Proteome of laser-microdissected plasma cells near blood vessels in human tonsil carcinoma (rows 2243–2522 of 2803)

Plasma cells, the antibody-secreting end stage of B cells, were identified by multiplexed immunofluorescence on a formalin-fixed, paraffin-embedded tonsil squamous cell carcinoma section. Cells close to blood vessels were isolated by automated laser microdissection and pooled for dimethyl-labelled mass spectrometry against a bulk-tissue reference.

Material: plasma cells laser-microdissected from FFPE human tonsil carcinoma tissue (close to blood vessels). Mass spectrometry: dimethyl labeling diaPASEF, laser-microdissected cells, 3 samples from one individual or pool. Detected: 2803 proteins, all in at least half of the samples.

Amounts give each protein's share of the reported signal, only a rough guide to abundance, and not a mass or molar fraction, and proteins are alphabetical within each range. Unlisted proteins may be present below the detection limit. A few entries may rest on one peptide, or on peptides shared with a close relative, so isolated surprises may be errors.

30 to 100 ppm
- AAK1, AP2-associated protein kinase 1 [Q2M2I8]
- ABCB10, ATP-binding cassette sub-family B member 10, mitochondrial [Q9NRK6]
- ABCF3, ATP-binding cassette sub-family F member 3 [Q9NUQ8]
- ABHD12, Lysophosphatidylserine lipase ABHD12 [Q8N2K0]
- ACSL4, Long-chain-fatty-acid--CoA ligase 4 [O60488]
- ADA, Adenosine deaminase [P00813]
- ADPRS, ADP-ribosylhydrolase ARH3 [Q9NX46]
- ADSS2, Adenylosuccinate synthetase isozyme 2 [P30520]
- AGO2, Protein argonaute-2 [Q9UKV8]
- AGT, Angiotensinogen [P01019]
- AIDA, Axin interactor, dorsalization-associated protein [Q96BJ3]
- AK4, Adenylate kinase 4, mitochondrial [P27144]
- ALDH16A1, Aldehyde dehydrogenase family 16 member A1 [Q8IZ83]
- ALDH1B1, Aldehyde dehydrogenase X, mitochondrial [P30837]
- ALG9, Alpha-1,2-mannosyltransferase ALG9 [Q9H6U8]
- ANKFY1, Rabankyrin-5 [Q9P2R3]
- APOB, Apolipoprotein B-100 [P04114]
- ARL2, ADP-ribosylation factor-like protein 2 [P36404]
- ARL6IP4, ADP-ribosylation factor-like protein 6-interacting protein 4 [Q66PJ3]
- ARMCX3, Armadillo repeat-containing X-linked protein 3 [Q9UH62]
- ASS1, Argininosuccinate synthase [P00966]
- ATAD2, ATPase family AAA domain-containing protein 2 [Q6PL18]
- ATP1B3, Sodium/potassium-transporting ATPase subunit beta-3 [P54709]
- ATP6AP1, V-type proton ATPase subunit S1 [Q15904]
- BAG1, BAG family molecular chaperone regulator 1 [Q99933]
- BAK1, Bcl-2 homologous antagonist/killer [Q16611]
- BMI1/PCGF2, Polycomb complex protein BMI-1 [P35226]
- BRD4, Bromodomain-containing protein 4 [O60885]
- BZW1, eIF5-mimic protein 2 [Q7L1Q6]
- C9, Complement component C9 [P02748]
- CACYBP, Calcyclin-binding protein [Q9HB71]
- CAND2, Cullin-associated NEDD8-dissociated protein 2 [O75155]
- CARMIL1, F-actin-uncapping protein LRRC16A [Q5VZK9]
- CAVIN1, Caveolae-associated protein 1 [Q6NZI2]
- CBX5, Chromobox protein homolog 5 [P45973]
- CC2D1A, Coiled-coil and C2 domain-containing protein 1A [Q6P1N0]
- CCDC88A, Girdin [Q3V6T2]
- CCM2, Cerebral cavernous malformations 2 protein [Q9BSQ5]
- CD14, Monocyte differentiation antigen CD14 [P08571]
- CDC42, Cell division control protein 42 homolog [P60953]
- CDK5, Cyclin-dependent kinase 5 [Q00535]
- CDKN2AIP, CDKN2A-interacting protein [Q9NXV6]
- CENPH, Centromere protein H [Q9H3R5]
- CHMP7, Charged multivesicular body protein 7 [Q8WUX9]
- CKAP5, Cytoskeleton-associated protein 5 [Q14008]
- CLPP, ATP-dependent Clp protease proteolytic subunit, mitochondrial [Q16740]
- CLU, Clusterin [P10909]
- COMMD4, COMM domain-containing protein 4 [Q9H0A8]
- COMMD5, COMM domain-containing protein 5 [Q9GZQ3]
- COMMD7, COMM domain-containing protein 7 [Q86VX2]
- COPG2, Coatomer subunit gamma-2 [Q9UBF2]
- CPOX, Oxygen-dependent coproporphyrinogen-III oxidase, mitochondrial [P36551]
- CRIP2, Cysteine-rich protein 2 [P52943]
- CRYZL1, Quinone oxidoreductase-like protein 1 [O95825]
- CTNNB1, Catenin beta-1 [P35222]
- CTSA, Lysosomal protective protein [P10619]
- CTSG, Cathepsin G [P08311]
- CUL2, Cullin-2 [Q13617]
- DBT, Lipoamide acyltransferase component of branched-chain alpha-keto acid dehydrogenase complex, mitochondrial [P11182]
- DCTD, Deoxycytidylate deaminase [P32321]
- DDAH2, Putative hydrolase DDAH2 [O95865]
- DDX24, ATP-dependent RNA helicase DDX24 [Q9GZR7]
- DENND4B, DENN domain-containing protein 4B [O75064]
- DHX16, Pre-mRNA-splicing factor ATP-dependent RNA helicase DHX16 [O60231]
- DIDO1, Death-inducer obliterator 1 [Q9BTC0]
- DIS3L2, DIS3-like exonuclease 2 [Q8IYB7]
- DNAJC1, DnaJ homolog subfamily C member 1 [Q96KC8]
- DNAJC13, DnaJ homolog subfamily C member 13 [O75165]
- DPM1, Dolichol-phosphate mannosyltransferase subunit 1 [O60762]
- EEA1, Early endosome antigen 1 [Q15075]
- EHBP1L1, EH domain-binding protein 1-like protein 1 [Q8N3D4]
- EHD2, EH domain-containing protein 2 [Q9NZN4]
- ELF1, ETS-related transcription factor Elf-1 [P32519]
- ELP3, Elongator complex protein 3 [Q9H9T3]
- EPS8L2, Epidermal growth factor receptor kinase substrate 8-like protein 2 [Q9H6S3]
- ERMP1, Endoplasmic reticulum metallopeptidase 1 [Q7Z2K6]
- ESYT2, Extended synaptotagmin-2 [A0FGR8]
- EVI2B, Protein EVI2B [P34910]
- EXOC3, Exocyst complex component 3 [O60645]
- EXOC4, Exocyst complex component 4 [Q96A65]
- EXOC8, Exocyst complex component 8 [Q8IYI6]
- EXOSC1, Exosome complex component CSL4 [Q9Y3B2]
- F11R, Junctional adhesion molecule A [Q9Y624]
- FAT2, Protocadherin Fat 2 [Q9NYQ8]
- FHIP2A, FHF complex subunit HOOK interacting protein 2A [Q5W0V3]
- FKBP3, Peptidyl-prolyl cis-trans isomerase FKBP3 [Q00688]
- FRYL, Protein furry homolog-like [O94915]
- FXR2, RNA-binding protein FXR2 [P51116]
- GABARAPL2, Gamma-aminobutyric acid receptor-associated protein-like 2 [P60520]
- GBF1, Golgi-specific brefeldin A-resistance guanine nucleotide exchange factor 1 [Q92538]
- GC, Vitamin D-binding protein [P02774]
- GCA, Grancalcin [P28676]
- GCC2, GRIP and coiled-coil domain-containing protein 2 [Q8IWJ2]
- GLB1, Beta-galactosidase [P16278]
- GLG1, Golgi apparatus protein 1 [Q92896]
- GLS, Glutaminase kidney isoform, mitochondrial [O94925]
- GLYR1, Cytokine-like nuclear factor N-PAC [Q49A26]
- GM2A, Ganglioside GM2 activator [P17900]
- GMPS, GMP synthase [glutamine-hydrolyzing] [P49915]
- GNE, Bifunctional UDP-N-acetylglucosamine 2-epimerase/N-acetylmannosamine kinase [Q9Y223]
- GOLM2, Protein GOLM2 [Q6P4E1]
- GPHN, Gephyrin [Q9NQX3]
- GSPT1, Eukaryotic peptide chain release factor GTP-binding subunit ERF3A [P15170]
- GTF2F2, General transcription factor IIF subunit 2 [P13984]
- GTF3C5, General transcription factor 3C polypeptide 5 [Q9Y5Q8]
- GTPBP1, GTP-binding protein 1 [O00178]
- H1-1, Histone H1.1 [Q02539]
- HAUS5, HAUS augmin-like complex subunit 5 [O94927]
- HBS1L, HBS1-like protein [Q9Y450]
- HMGB2, High mobility group protein B2 [P26583]
- HMOX2, Heme oxygenase 2 [P30519]
- HSPA13, Heat shock 70 kDa protein 13 [P48723]
- IFI35, Interferon-induced 35 kDa protein [P80217]
- IFIT1, Antiviral innate immune response effector IFIT1 [P09914]
- INTS4, Integrator complex subunit 4 [Q96HW7]
- IPO7, Importin-7 [O95373]
- ITIH1, Inter-alpha-trypsin inhibitor heavy chain H1 [P19827]
- ITIH2, Inter-alpha-trypsin inhibitor heavy chain H2 [P19823]
- ITIH4, Inter-alpha-trypsin inhibitor heavy chain H4 [Q14624]
- KANSL1, KAT8 regulatory NSL complex subunit 1 [Q7Z3B3]
- KHDRBS1, KH domain-containing, RNA-binding, signal transduction-associated protein 1 [Q07666]
- KPNA2, Importin subunit alpha-1 [P52292]
- KRR1, KRR1 small subunit processome component homolog [Q13601]
- KRT80, Keratin, type II cytoskeletal 80 [Q6KB66]
- LARP4B, La-related protein 4B [Q92615]
- LIPA, Lysosomal acid lipase/cholesteryl ester hydrolase [P38571]
- LLGL2, LLGL scribble cell polarity complex component 2 [Q6P1M3]
- LMF2, Lipase maturation factor 2 [Q9BU23]
- LPCAT1, Lysophosphatidylcholine acyltransferase 1 [Q8NF37]
- LSM3, U6 snRNA-associated Sm-like protein LSm3 [P62310]
- LYSMD2, LysM and putative peptidoglycan-binding domain-containing protein 2 [Q8IV50]
- MAP7D1, MAP7 domain-containing protein 1 [Q3KQU3]
- MCU, Calcium uniporter protein, mitochondrial [Q8NE86]
- MDC1, Mediator of DNA damage checkpoint protein 1 [Q14676]
- MED20, Mediator of RNA polymerase II transcription subunit 20 [Q9H944]
- METTL3, N(6)-adenosine-methyltransferase catalytic subunit METTL3 [Q86U44]
- MFSD10, Major facilitator superfamily domain-containing protein 10 [Q14728]
- MINPP1, Multiple inositol polyphosphate phosphatase 1 [Q9UNW1]
- MPO, Myeloperoxidase [P05164]
- MROH1, Maestro heat-like repeat-containing protein family member 1 [Q8NDA8]
- MRPL1, Large ribosomal subunit protein uL1m [Q9BYD6]
- MRPL38, Large ribosomal subunit protein mL38 [Q96DV4]
- MRPL49, Large ribosomal subunit protein mL49 [Q13405]
- MRPS27, Small ribosomal subunit protein mS27 [Q92552]
- MS4A1, B-lymphocyte antigen CD20 [P11836]
- MTHFD1L, Monofunctional C1-tetrahydrofolate synthase, mitochondrial [Q6UB35]
- MTOR, Serine/threonine-protein kinase mTOR [P42345]
- MXRA5, Matrix-remodeling-associated protein 5 [Q9NR99]
- MYO1G, Unconventional myosin-Ig [B0I1T2]
- NAA50, N-alpha-acetyltransferase 50 [Q9GZZ1]
- NCAPD2, Condensin complex subunit 1 [Q15021]
- NCBP1, Nuclear cap-binding protein subunit 1 [Q09161]
- NCBP3, Nuclear cap-binding protein subunit 3 [Q53F19]
- NCK1, SH2/SH3 adapter protein NCK1 [P16333]
- NCOA7, Nuclear receptor coactivator 7 [Q8NI08]
- NDE1, Nuclear distribution protein nudE homolog 1 [Q9NXR1]
- NDUFAF2, NADH dehydrogenase [ubiquinone] 1 alpha subcomplex assembly factor 2 [Q8N183]
- NECAP2, Adaptin ear-binding coat-associated protein 2 [Q9NVZ3]
- NFU1, NFU1 iron-sulfur cluster scaffold homolog, mitochondrial [Q9UMS0]
- NFYC, Nuclear transcription factor Y subunit gamma [Q13952]
- NHLRC3, NHL repeat-containing protein 3 [Q5JS37]
- NOC3L, Nucleolar complex protein 3 homolog [Q8WTT2]
- NUBP1, Cytosolic Fe-S cluster assembly factor NUBP1 [P53384]
- NUCB1, Nucleobindin-1 [Q02818]
- NUP133, Nuclear pore complex protein Nup133 [Q8WUM0]
- NUP214, Nuclear pore complex protein Nup214 [P35658]
- NUP85, Nuclear pore complex protein Nup85 [Q9BW27]
- OGA, Protein O-GlcNAcase [O60502]
- OGN, Mimecan [P20774]
- OPA1, Dynamin-like GTPase OPA1, mitochondrial [O60313]
- ORC5, Origin recognition complex subunit 5 [O43913]
- OSBPL11, Oxysterol-binding protein-related protein 11 [Q9BXB4]
- OSBPL8, Oxysterol-binding protein-related protein 8 [Q9BZF1]
- PARP14, Protein mono-ADP-ribosyltransferase PARP14 [Q460N5]
- PBRM1, Protein polybromo-1 [Q86U86]
- PDCD10, Programmed cell death protein 10 [Q9BUL8]
- PDCL3, Phosducin-like protein 3 [Q9H2J4]
- PGAM1, Phosphoglycerate mutase 1 [P18669]
- PI4K2A, Phosphatidylinositol 4-kinase type 2-alpha [Q9BTU6]
- PIGT, GPI-anchor transamidase component PIGT [Q969N2]
- PIP, Prolactin-inducible protein [P12273]
- PITHD1, PITH domain-containing protein 1 [Q9GZP4]
- PITRM1, Presequence protease, mitochondrial [Q5JRX3]
- PLAA, Phospholipase A-2-activating protein [Q9Y263]
- PLOD2, Procollagen-lysine,2-oxoglutarate 5-dioxygenase 2 [O00469]
- POLD3, DNA polymerase delta subunit 3 [Q15054]
- POLR1A, DNA-directed RNA polymerase I subunit RPA1 [O95602]
- POLR1C, DNA-directed RNA polymerases I and III subunit RPAC1 [O15160]
- PON1, Serum paraoxonase/arylesterase 1 [P27169]
- PPAT, Amidophosphoribosyltransferase [Q06203]
- PPFIBP2, Liprin-beta-2 [Q8ND30]
- PPP2R5A, Serine/threonine-protein phosphatase 2A 56 kDa regulatory subunit alpha isoform [Q15172]
- PPP3CB, Serine/threonine-protein phosphatase 2B catalytic subunit beta isoform [P16298]
- PREX1, Phosphatidylinositol 3,4,5-trisphosphate-dependent Rac exchanger 1 protein [Q8TCU6]
- PRKAA2, 5'-AMP-activated protein kinase catalytic subunit alpha-2 [P54646]
- PRKAG1, 5'-AMP-activated protein kinase subunit gamma-1 [P54619]
- PRPF6, Pre-mRNA-processing factor 6 [O94906]
- PRPS1, Ribose-phosphate pyrophosphokinase 1 [P60891]
- PTCD3, Small ribosomal subunit protein mS39 [Q96EY7]
- PTDSS1, Phosphatidylserine synthase 1 [P48651]
- PTMS, Parathymosin [P20962]
- PTPN11, Tyrosine-protein phosphatase non-receptor type 11 [Q06124]
- PWP2, Periodic tryptophan protein 2 homolog [Q15269]
- RABGGTB, Geranylgeranyl transferase type-2 subunit beta [P53611]
- RAD50, DNA repair protein RAD50 [Q92878]
- RAP1GDS1, Rap1 GTPase-GDP dissociation stimulator 1 [P52306]
- RBM4B/RBM4, RNA-binding protein 4B [Q9BQ04]
- RBP5, Retinol-binding protein 5 [P82980]
- RFC3, Replication factor C subunit 3 [P40938]
- RIMOC1, RAB7A-interacting MON1-CCZ1 complex subunit 1 [A6NDU8]
- RNASET2, Ribonuclease T2 [O00584]
- RNMT, mRNA cap guanine-N(7) methyltransferase [O43148]
- RPA3, Replication protein A 14 kDa subunit [P35244]
- RPIA, Ribose-5-phosphate isomerase [P49247]
- RPP30, Ribonuclease P protein subunit p30 [P78346]
- RPRD1A, Regulation of nuclear pre-mRNA domain-containing protein 1A [Q96P16]
- RRAGC, Ras-related GTP-binding protein C [Q9HB90]
- RSRC2, Arginine/serine-rich coiled-coil protein 2 [Q7L4I2]
- RUFY1, RUN and FYVE domain-containing protein 1 [Q96T51]
- S100A14, Protein S100-A14 [Q9HCY8]
- SACM1L, Phosphatidylinositol-3-phosphatase SAC1 [Q9NTJ5]
- SAMD9, Sterile alpha motif domain-containing protein 9 [Q5K651]
- SART1, U4/U6.U5 tri-snRNP-associated protein 1 [O43290]
- SCPEP1, Retinoid-inducible serine carboxypeptidase [Q9HB40]
- SEC13, Protein SEC13 homolog [P55735]
- SERPING1, Plasma protease C1 inhibitor [P05155]
- SFSWAP, Splicing factor, suppressor of white-apricot homolog [Q12872]
- SH2D1A, SH2 domain-containing protein 1A [O60880]
- SH3GL1, Endophilin-A2 [Q99961]
- SLAIN2, SLAIN motif-containing protein 2 [Q9P270]
- SLC25A1, Tricarboxylate transport protein, mitochondrial [P53007]
- SLC25A12, Electrogenic aspartate/glutamate antiporter SLC25A12, mitochondrial [O75746]
- SMARCC1, SWI/SNF complex subunit SMARCC1 [Q92922]
- SMC2, Structural maintenance of chromosomes protein 2 [O95347]
- SNX15, Sorting nexin-15 [Q9NRS6]
- SNX6, Sorting nexin-6 [Q9UNH7]
- SPPL2A, Signal peptide peptidase-like 2A [Q8TCT8]
- SSH3, Protein phosphatase Slingshot homolog 3 [Q8TE77]
- STAM2, Signal transducing adapter molecule 2 [O75886]
- STARD5, StAR-related lipid transfer protein 5 [Q9NSY2]
- STAT2, Signal transducer and activator of transcription 2 [P52630]
- STK25, Serine/threonine-protein kinase 25 [O00506]
- STK38, Serine/threonine-protein kinase 38 [Q15208]
- STRBP, Spermatid perinuclear RNA-binding protein [Q96SI9]
- STS, Steryl-sulfatase [P08842]
- SUCLA2, Succinate--CoA ligase [ADP-forming] subunit beta, mitochondrial [Q9P2R7]
- SUCLG1, Succinate--CoA ligase [ADP/GDP-forming] subunit alpha, mitochondrial [P53597]
- SUN2, SUN domain-containing protein 2 [Q9UH99]
- SYMPK, Symplekin [Q92797]
- TAOK1, Serine/threonine-protein kinase TAO1 [Q7L7X3]
- TERF2, Telomeric repeat-binding factor 2 [Q15554]
- TERF2IP, Telomeric repeat-binding factor 2-interacting protein 1 [Q9NYB0]
- THBS2, Thrombospondin-2 [P35442]
- THEMIS2, Protein THEMIS2 [Q5TEJ8]
- THOP1, Thimet oligopeptidase [P52888]
- TM9SF3, Transmembrane 9 superfamily member 3 [Q9HD45]
- TMEM51, Transmembrane protein 51 [Q9NW97]
- TNFAIP8, Tumor necrosis factor alpha-induced protein 8 [O95379]
- TRAPPC5, Trafficking protein particle complex subunit 5 [Q8IUR0]
- TRIR, Telomerase RNA component interacting RNase [Q9BQ61]
- TRNT1, CCA tRNA nucleotidyltransferase 1, mitochondrial [Q96Q11]
- TUBG1, Tubulin gamma-1 chain [P23258]
- UAP1L1, UDP-N-acetylhexosamine pyrophosphorylase-like protein 1 [Q3KQV9]
- UBE2D3, Ubiquitin-conjugating enzyme E2 D3 [P61077]
- UBE2O, (E3-independent) E2 ubiquitin-conjugating enzyme [Q9C0C9]
- UHRF1, E3 ubiquitin-protein ligase UHRF1 [Q96T88]
- UPF2, Regulator of nonsense transcripts 2 [Q9HAU5]
- USP47, Ubiquitin carboxyl-terminal hydrolase 47 [Q96K76]
- VAV2, Guanine nucleotide exchange factor VAV2 [P52735]
- VDAC3, Non-selective voltage-gated ion channel VDAC3 [Q9Y277]
- VPS13C, Intermembrane lipid transfer protein VPS13C [Q709C8]
- VPS25, Vacuolar protein-sorting-associated protein 25 [Q9BRG1]
- VPS53, Vacuolar protein sorting-associated protein 53 homolog [Q5VIR6]
- WDR36, WD repeat-containing protein 36 [Q8NI36]
- WHR1, Winged helix repair factor 1 [P49842]
- XPO5, Exportin-5 [Q9HAV4]
- YTHDC1, YTH domain-containing protein 1 [Q96MU7]
- ZNF185, Zinc finger protein 185 [O15231]
- ZNF638, Zinc finger protein 638 [Q14966]
- ZPR1, Zinc finger protein ZPR1 [O75312]